**Disintegrin and metalloproteinase domain-containing protein 10 (Adam10) in Rattus norvegicus**

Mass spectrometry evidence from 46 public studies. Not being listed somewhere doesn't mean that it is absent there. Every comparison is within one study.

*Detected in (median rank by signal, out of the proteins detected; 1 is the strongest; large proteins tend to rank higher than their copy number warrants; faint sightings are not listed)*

- blood [#300 of 1400 (1 study)]
- trigeminal ganglion [#690 of 4800 (1 study)]
- R28 cells [#720 of 4200 (1 study)]
- lung [#960 of 5100 (3 studies, 960 to 1500)]
- intestinal fluid [#310 of 480 (1 study)]
- glomerulus [#1100 of 6200 (1 study)]
- spinal cord [#1300 of 5500 (4 studies, 750 to 1900)]
- thymus [#1200 of 3800 (1 study)]
- neurointermediate lobe of pituitary [#1800 of 7400 (2 studies, 1700 to 1800)]
- kidney [#1700 of 6200 (4 studies, 1500 to 1800)]
- cochlea [#1000 of 2000 (1 study)]
- kidney tubules [#1800 of 5900 (1 study)]
- spleen [#1300 of 2600 (1 study)]
- submandibular gland [#1700 of 4700 (1 study)]
- Sertoli cells [#1700 of 4400 (1 study)]
- skeletal muscle [#1600 of 3400 (1 study)]
- primitive heart tube [#2400 of 7100 (1 study)]
- liver [#2200 of 5600 (2 studies, 340 to 4000)]
- hippocampus [#2700 of 8000 (3 studies, 2300 to 3300)]
- cultured neuronal cells [#2400 of 6300 (1 study)]
- prostate [#2000 of 3900 (1 study)]
- cortical neurons [#2300 of 4700 (1 study)]
- nucleus accumbens [#2700 of 5900 (2 studies, 1800 to 3600)]
- left atrium [#2700 of 5600 (1 study)]
- brain [#1900 of 2800 (3 studies, 1600 to 2800)]
- heart [#2700 of 5500 (4 studies, 2100 to 3100)]
- right atrium [#2700 of 5700 (1 study)]
- medial amygdala [#2400 of 4500 (1 study)]
- heart primordium [#3100 of 7200 (1 study)]
- right ventricle [#2700 of 5300 (1 study)]
- lateral septum [#2300 of 3800 (1 study)]
- atrial cardiomyocytes [#2500 of 4400 (1 study)]
- left ventricle [#2800 of 5400 (1 study)]
- frontal cortex [#3100 of 5800 (2 studies, 2900 to 3400)]
- testis [#2700 of 4200 (2 studies, 1900 to 3500)]
- astrocytes [#2500 of 3700 (1 study)]
- cardiomyocytes [#3500 of 5500 (1 study)]
- NR8383 cells [#3700 of 6000 (1 study)]
- bone marrow mesenchymal stromal cells [#4100 of 7300 (1 study)]
- INS-1E cells [#5500 of 10000 (1 study)]

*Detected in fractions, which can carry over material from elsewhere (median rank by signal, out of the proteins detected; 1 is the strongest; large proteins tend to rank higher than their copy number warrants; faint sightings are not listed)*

- L6 myoblasts, membranes [#340 of 6200 (1 study)]
- cultured neuronal cells, culture medium [#820 of 2900 (1 study)]

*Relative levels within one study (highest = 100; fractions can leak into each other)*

- lung 100, spleen 56, brain 34, kidney 32, down to testis 17
- kidney 100, lung 99, skeletal muscle 92, testis 28
- fractions of INS-1E cells: nucleus 100, membranes 79, whole 44, cytoplasm 8

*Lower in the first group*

- 3 days of differentiation vs undifferentiated myoblasts, in membrane-enriched fraction of rat L6 myoblast cell line differentiated into myotubes: 1.8x (n=3)
- 7-day myotubes vs undifferentiated myoblasts, in membrane-enriched fraction of rat L6 myoblast cell line differentiated into myotubes: 2.2x (n=3)

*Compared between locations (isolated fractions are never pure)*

- cytoplasm vs total lysate, in Rattus norvegicus INS-1E cells: 8.2x lower (n=3)
- nucleus vs total lysate, in Rattus norvegicus INS-1E cells: 2x higher (n=3)
- kidney vs lung, in Rattus norvegicus: 2.8x lower (n=8, technical repeats)
- tubules vs glomeruli, after ex vivo perifusion, in Rattus norvegicus: 2.2x lower (n=3)
- testis vs kidney, in Rattus norvegicus: 3.3x lower (n=4)